## htpX – Protease HtpX, Pseudomonas putida

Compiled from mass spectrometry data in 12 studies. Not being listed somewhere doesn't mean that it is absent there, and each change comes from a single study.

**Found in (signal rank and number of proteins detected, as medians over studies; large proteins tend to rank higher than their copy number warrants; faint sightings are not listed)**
- cultured cells	#1300 of 2000 (8 studies, middle half 1200 to 1600)

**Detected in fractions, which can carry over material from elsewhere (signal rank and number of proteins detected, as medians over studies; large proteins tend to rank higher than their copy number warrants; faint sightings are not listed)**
- cultured cells, membranes	#530 of 2400 (1 study)

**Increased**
- L-malate added to D-alanine vs D-alanine alone, in engineered Pseudomonas putida KT2440 strain grown in M9 minimal medium: 1.7× (n=3)
- isoprenol vs no isoprenol, in Pseudomonas putida KT2440 strain HGL0496 cultured in M9 glucose medium: 5.1× (n=3)
- isoprenol vs no isoprenol, in Pseudomonas putida KT2440 strain HGL0500 cultured in M9 glucose medium: 3.1× (n=3)
- isoprenol vs no isoprenol, in Pseudomonas putida KT2440 strain HGL0638 cultured in M9 glucose medium: 5.2× (n=3)
- isoprenol vs no isoprenol, in Pseudomonas putida KT2440 strain HGL0640 cultured in M9 glucose medium: 2.2× (n=3)
- acetate vs glucose as carbon source, in Pseudomonas putida KT2440 wild-type strain cultures: 20× (n=3)
- CRISPRi PP_0751+PP_4191 vs control strain, in Pseudomonas putida KT2440 CRISPRi strains engineered for isoprenol production: 1.6× (n=3)
- CRISPRi PP_0813+PP_0814+PP_0815 vs control strain, in Pseudomonas putida KT2440 CRISPRi strains engineered for isoprenol production: 1.6× (n=3)
- gacA E197K and fabB L77P double mutant vs parental strain, both grown in 100 mM acetate, in genome-reduced Pseudomonas putida KT2440 SEM1.4 cells grown on acetate minimal medium: 1.8× (n=4)

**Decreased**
- gacA deletion vs parent strain, in engineered Pseudomonas putida KT2440 strain 2162 cells: 2× (n=4)
- 24 h vs 8 h in deepwell plates, in Pseudomonas putida KT2440 engineered strain 2595: 2.6× (n=3)
- 24 h vs 8 h in tubes, in Pseudomonas putida KT2440 engineered strain 2595: 5× (n=3)